Drosophila melanogaster Cpr51A (Cuticular protein 51A)

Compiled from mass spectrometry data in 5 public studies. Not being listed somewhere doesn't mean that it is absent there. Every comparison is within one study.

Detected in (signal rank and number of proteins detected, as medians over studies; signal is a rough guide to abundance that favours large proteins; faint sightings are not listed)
prepupa	no. 360 of 6900 (1 study)
larva	no. 1000 of 5100 (2 studies, 490 to 1500)
head	no. 1400 of 5300 (3 studies, 1000 to 1600)